**Homo sapiens BRSK2 (Serine/threonine-protein kinase BRSK2)**

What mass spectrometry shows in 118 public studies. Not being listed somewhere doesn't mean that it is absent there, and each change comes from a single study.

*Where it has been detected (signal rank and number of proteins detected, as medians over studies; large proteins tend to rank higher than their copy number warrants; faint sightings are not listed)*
* prefrontal cortex | rank 730 of 8500 (1 study)
* CA1 region of hippocampus | rank 1100 of 5300 (1 study)
* premotor cortex | rank 1200 of 3700 (1 study)
* glioblastoma stem cells | rank 1300 of 3400 (1 study)
* perirhinal cortex | rank 1600 of 4900 (1 study)
* temporal cortex | rank 1700 of 4800 (2 studies, 1600 to 1700)
* midbrain organoids | rank 1300 of 2500 (1 study)
* frontal cortex | rank 1700 of 3700 (3 studies, 1200 to 2700)
* white matter | rank 1700 of 3600 (3 studies, 670 to 2500)
* Merkel cell carcinoma xenograft tumor (Homo sapiens with Mus musculus) | rank 2900 of 11000 (1 study)
* induced neurons | rank 2500 of 7600 (3 studies, 1700 to 2800)
* iPSC-derived neural cells | rank 2600 of 8300 (1 study)
* cerebellum | rank 1800 of 3700 (5 studies, 1500 to 2300)
* iPSC-derived neurons | rank 2400 of 6600 (3 studies, 2200 to 3200)
* iPSC-derived neuronal cells | rank 2600 of 7600 (1 study)
* COR-L24 cells | rank 2700 of 8500 (1 study)
* cerebral cortex | rank 2200 of 5500 (5 studies, 1400 to 3000)
* substantia nigra | rank 2200 of 5000 (2 studies, 2100 to 2300)
* Purkinje cells | rank 1800 of 3400 (1 study)
* hippocampus | rank 2200 of 4800 (3 studies, 2000 to 2200)
* parietal cortex | rank 1900 of 3700 (1 study)
* entorhinal cortex | rank 2200 of 4800 (1 study)
* temporal lobe | rank 2000 of 3800 (1 study)
* occipital cortex | rank 2100 of 3800 (1 study)
* medulloblastoma | rank 3000 of 7700 (2 studies, 2800 to 3200)
* brainstem | rank 2200 of 4000 (1 study)
* medulloblastoma tumor | rank 3300 of 8300 (1 study)
* iPSC-derived cortical neurons | rank 2700 of 5500 (2 studies, 1900 to 3400)
* hippocampal graft (Homo sapiens with Mus musculus) | rank 3400 of 7600 (1 study)
* HEK293T cells | rank 3500 of 8100 (7 studies, 2200 to 6500)
* cerebral organoids | rank 3400 of 7500 (3 studies, 3300 to 3600)
* cortical organoids | rank 2800 of 4900 (3 studies, 2000 to 2800)
* LPS141 cells | rank 3300 of 6600 (1 study)
* D283 Med cells | rank 4100 of 9600 (1 study)
* double-positive cells | rank 3200 of 5800 (1 study)
* PeTa cells | rank 2600 of 3700 (1 study)
* brain | rank 2800 of 4500 (2 studies, 2600 to 3100)
* neurons | rank 3200 of 5800 (1 study)
* SK-MEL-2 cells | rank 3500 of 6600 (1 study)
* Flp-In 293 cells | rank 3800 of 7700 (1 study)
* iPSC-derived dopaminergic neurons | rank 4100 of 8800 (1 study)
* neural progenitor cells | rank 3900 of 7500 (2 studies, 2900 to 5000)
* MAST109 cells | rank 4300 of 8700 (1 study)
* embryoid bodies | rank 4500 of 9500 (1 study)
* 293T cells | rank 4100 of 7600 (1 study)
* HEK293 Flp-In cells | rank 4300 of 8400 (1 study)
* 293T cells (Homo sapiens with Severe acute respiratory syndrome coronavirus 2) | rank 4100 of 7600 (1 study)
* colon cancer cells | rank 3700 of 6100 (1 study)
* KCNR cells | rank 4400 of 8700 (1 study)
* VCaP cells | rank 3800 of 6300 (2 studies, 3400 to 4100)
* HAP1 cells | rank 4200 of 7600 (5 studies, 2400 to 5700)
* Mast97 cells | rank 4800 of 8700 (1 study)
* neural stem cells | rank 4800 of 8400 (2 studies, 3400 to 6300)
* HEK293 cells | rank 5000 of 8700 (3 studies, 4900 to 5700)
* cancer cell lines | rank 4600 of 7300 (1 study)
* Flp-In T-REx 293 cells | rank 5000 of 8300 (1 study)
* SH-SY5Y cells | rank 5300 of 9000 (4 studies, 3600 to 6500)
* NCI-H660 cells | rank 5500 of 9500 (1 study)
* SK-MEL-28 cells | rank 6000 of 11000 (1 study)
* GSC456 glioblastoma stem cells | rank 4900 of 7000 (1 study)
* TT cells | rank 5300 of 8100 (1 study)
* induced pluripotent stem cells | rank 5500 of 8000 (5 studies, 3900 to 6200)
* A549 cells | rank 5600 of 8300 (2 studies, 4700 to 6500)
* HCT116 cells | rank 5800 of 8700 (3 studies, 4900 to 7500)
* embryonic stem cells | rank 6200 of 9300 (2 studies, 5700 to 6700)
* foreskin fibroblasts | rank 6100 of 8800 (1 study)
* MDA-MB-468 cells | rank 7300 of 11000 (1 study)

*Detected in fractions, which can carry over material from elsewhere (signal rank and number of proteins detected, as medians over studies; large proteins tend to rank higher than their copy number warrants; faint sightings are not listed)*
* brain white matter, myelin | rank 1000 of 4600 (1 study)
* angular gyrus, sarkosyl-insoluble fraction | rank 1900 of 7500 (1 study)

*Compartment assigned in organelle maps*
* cytosol | HEK293 cells

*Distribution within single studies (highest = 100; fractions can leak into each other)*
* HCC2157 cells 100, SUM185PE cells 46, HCC1599 cells 38, HCC1937 cells 36, down to MDA-MB-231 cells 29
* COR-L24 cells 100, TT cells 21

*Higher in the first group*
* SARS-CoV-2 infection (24 h) vs mock — human Calu-3 cells — 1.6x (n=3)
* cortical organoids (IDMA medium) vs undifferentiated iPSCs — 10-week cortical organoids differentiated from human induced pluripotent stem cells vs human induced pluripotent stem cells (UCLiOO017-A-1 line) — 6.2x (n=3)
* cortical organoids (BrainPhys medium) vs undifferentiated iPSCs — 10-week cortical organoids differentiated from human induced pluripotent stem cells vs human induced pluripotent stem cells (UCLiOO017-A-1 line) — 4.2x (n=3)
* 14 days of differentiation (PBS) vs undifferentiated — human neural stem cells differentiated in culture for 14 days vs human neural stem cells in culture — 2.1x (n=3)
* gefitinib-resistant HCC827/GR vs parental HCC827 — human HCC827 lung adenocarcinoma cells — quantified only in GR resistant (n=3)
* Ngn2-induced neurons (18 days) vs hiPSCs — human hiPSC-derived Ngn2-induced neurons vs human hiPSCs — 18x (n=2)
* day 2 vs day 0 of neuronal differentiation — H9 human embryonic stem cells differentiating into induced neurons by NGN2 induction — 1.5x (n=2)
* day 4 vs day 0 of neuronal differentiation — H9 human embryonic stem cells differentiating into induced neurons by NGN2 induction — 1.8x (n=2)
* day 6 vs day 0 of neuronal differentiation — H9 human embryonic stem cells differentiating into induced neurons by NGN2 induction — 2.6x (n=2)
* day 8 vs day 0 of neuronal differentiation — H9 human embryonic stem cells differentiating into induced neurons by NGN2 induction — 2.4x (n=2); this study has 2 more such comparisons
* day 40 neurons vs undifferentiated iPSCs — human iPSC-derived NGN2-induced glial-free excitatory neurons (igNeurons) differentiated from iPSCs — 1.9x (n=3)
* day 7 of neuronal induction vs undifferentiated iPSCs — human iPSC-derived cells carrying doxycycline-inducible NGN2, cultured feeder-free — 12x (n=3)
* day 14 of neuronal induction vs undifferentiated iPSCs — human iPSC-derived cells carrying doxycycline-inducible NGN2, cultured feeder-free — 12x (n=3)
* iPSC 201B7 vs parental dermal fibroblasts — human induced pluripotent stem cells 201B7 vs human dermal fibroblasts HDF1388 in culture — quantified only in iPSC (n=3)
* day 3 of neuronal differentiation vs undifferentiated iPSCs — human KOLF2.1J iPSCs differentiated into neurons in culture — 3x (n=5)
* day 7 of neuronal differentiation vs undifferentiated iPSCs — human KOLF2.1J iPSCs differentiated into neurons in culture — 4x (n=5)
* day 10 of neuronal differentiation vs undifferentiated iPSCs — human KOLF2.1J iPSCs differentiated into neurons in culture — 5.2x (n=5)
* day 14 of neuronal differentiation vs undifferentiated iPSCs — human KOLF2.1J iPSCs differentiated into neurons in culture — 5.3x (n=5); this study has 2 more such comparisons
* day 5 vs day 3 of doxycycline-induced NGN3 differentiation — human NGN3-inducible iPSC-derived neurons (NGN3m line) differentiated in culture — 2.6x (n=3)
* day 15 of differentiation vs day 0, wild type — human LUHMES cells differentiated towards neurons in culture — 5.8x (n=3)
* tamoxifen-resistant (TAMR) vs parental, both serum-starved and unstimulated — human MCF7 breast cancer cells — 2.9x (n=3)
* tamoxifen-resistant (TAMR) cells with 4-hydroxytamoxifen vs parental cells in normal medium — human MCF7 breast cancer cells — 2.2x (n=3)
* differentiation time point 10 vs time point 1 — human iPSC-derived patterned motor neurons — 4.5x (n=2)
* day 3 vs day 0 of neuronal induction, 2D culture — human ReNcell neural stem cells differentiated into neurons — 2.8x (n=2)
* day 8 vs day 0 of neuronal induction, 2D culture — human ReNcell neural stem cells differentiated into neurons — 1.9x (n=2)
* day 18 vs day 0 of neuronal induction, 2D culture — human ReNcell neural stem cells differentiated into neurons — 2.5x (n=2)
* day 8 vs day 0 of neuronal induction, 3D culture — human ReNcell neural stem cells differentiated into neurons — 2.3x (n=2)
* 48 h after enzymatic dissociation vs undissociated monolayer — human induced pluripotent stem cell-derived retinal pigment epithelium monolayers — 1.6x (n=3)
* temozolomide for 3 days vs untreated — human U251 glioblastoma cells under continuous temozolomide treatment — 1.9x (n=5)
* temozolomide for 6 days vs untreated — human U251 glioblastoma cells under continuous temozolomide treatment — 2.1x (n=5)
* temozolomide for 10 days vs untreated — human U251 glioblastoma cells under continuous temozolomide treatment — 1.6x (n=5)

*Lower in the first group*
* embryoid body differentiation vs undifferentiated stem cells — embryoid bodies differentiated from human HS980 embryonic stem cells vs human HS980 embryonic stem cells — 1.4x (n=3)
* cerebral amyloid angiopathy vs non-demented controls (Braak 0-3) — frontal cortex tissue homogenates from human donors — 1.7x (n=5)
* chronic heat stress 39 °C for 1 day vs 37 °C, wild type — human HEK293T cells — 2x (n=3)
* cPDS vs untreated — human HEK293T cells — 1.6x (n=5)
* day 17 of differentiation vs day 0 — human induced pluripotent stem cells differentiated into keratinocytes in culture — quantified only in Day 0 (n=5)
* 5 uM brequinar (24 h) vs DMSO — human PaTu-8988T pancreatic cancer cells — 1.3x (n=3)
* 12 h after enzymatic dissociation vs undissociated monolayer — human induced pluripotent stem cell-derived retinal pigment epithelium monolayers — 1.8x (n=3)

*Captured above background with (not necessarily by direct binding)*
* XO44 probe vs no probe — XO44 kinase-probe pull-downs from human HEK293T cells — 16x (n=2)

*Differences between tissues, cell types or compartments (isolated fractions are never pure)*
* density fraction 8 vs fraction 1 — extracellular vesicles isolated by density gradient from postmortem brain tissue of individuals with Alzheimer's disease — 3.2x higher (n=5)
* isolated cerebral vessels vs bulk cortical tissue — cortical brain tissue of healthy adult humans — 5.7x lower (n=4)
* neurites vs somata, wild-type ZNF804A — Homo sapiens iPSC-derived cortical neurons — 1.9x higher (n=5)
* hSYN1::dTomato+ neurons vs SOX2::EGFP+ progenitors at day 120 — Homo sapiens — 1.4x higher (n=3)

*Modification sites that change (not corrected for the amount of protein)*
* S367 phosphorylation (Q8IWQ3): Salmonella infection (30 min) vs uninfected — human HCT116 cells — 2.8x lower (n=3)
* S367 phosphorylation (Q8IWQ3): Salmonella infection for 2 h vs 30 min — human HCT116 cells — 2.3x higher (n=3)
* S367 phosphorylation (Q8IWQ3): 14H SGK inhibitor vs DMSO, both with IGF1 — human HEK293 cells — 1.8x lower (n=3)
* S367 phosphorylation (Q8IWQ3): tamoxifen-resistant (TAMR) vs parental, both serum-starved and unstimulated — human MCF7 breast cancer cells — 3.4x higher (n=3)
* S382 and/or S393 phosphorylation (Q8IWQ3): insulin (10 nM, 15 min) vs unstimulated — human SH-SY5Y neuroblastoma cells, serum-starved for 4 h — 1.6x lower (n=5)
* S393 phosphorylation (Q8IWQ3): 10% serum (10 min) vs untreated — human BT-474 cells — 2.1x lower (n=4)
* S393 phosphorylation (Q8IWQ3): 10% serum (10 min) vs untreated — human cardiac myocytes (HCM) in culture — 1.9x lower (n=4)
* S393 phosphorylation (Q8IWQ3): 10% serum (10 min) vs untreated — human DLD-1 cells — 1.9x lower (n=4)
* S393 phosphorylation (Q8IWQ3): Salmonella infection (30 min) vs uninfected — human HCT116 cells — 2.1x lower (n=3)
* S393 phosphorylation (Q8IWQ3): 10% serum (10 min) vs untreated — human HepG2 cells — 1.7x lower (n=4)
* S393 phosphorylation (Q8IWQ3): 10% serum (10 min) vs untreated — human ML-1 cells — 1.6x lower (n=4)
* S393 phosphorylation (Q8IWQ3): cisplatin for 24 h vs untreated, V5 control cells — human OVCAR5 ovarian cancer cells — 1.9x higher (n=4)
* S393 phosphorylation (Q8IWQ3): 4 days vs 0 min of differentiation — human pluripotent stem cells differentiating into cerebral organoids — 1.3x lower (n=4)
* S427 phosphorylation (Q8IWQ3): 14H SGK inhibitor vs DMSO, both with IGF1 — human HEK293 cells — 1.6x lower (n=3)
* S435 phosphorylation (Q8IWQ3): cisplatin for 24 h vs untreated, V5-CT45 cells — human OVCAR5 ovarian cancer cells — 2.5x higher (n=4)
* S439 phosphorylation (Q8IWQ3): cisplatin for 24 h vs untreated, V5-CT45 cells — human OVCAR5 ovarian cancer cells — 1.7x higher (n=4)
* S439 phosphorylation (Q8IWQ3): brigatinib (2.5 µM, 24 h) vs untreated — human OVCAR-8 ovarian cancer cells — 1.8x higher (n=3)
* S439 phosphorylation (Q8IWQ3): vvDD-IL2 vaccinia virus infection vs mock — human PANC-1 pancreatic carcinoma cells — 1.6x lower (n=4)
* S489 phosphorylation (Q8IWQ3): Salmonella infection (30 min) vs uninfected — human HCT116 cells — 1.8x lower (n=3)
* S489 phosphorylation (Q8IWQ3): Salmonella infection for 2 h vs 30 min — human HCT116 cells — 1.7x higher (n=3)
* S520 phosphorylation (Q8IWQ3): 10% serum (10 min) vs untreated — human ML-1 cells — 2.9x lower (n=4)
* T509 phosphorylation (Q8IWQ3): 10% serum (10 min) vs untreated — human MIA PaCa-2 cells — 4.1x lower (n=4)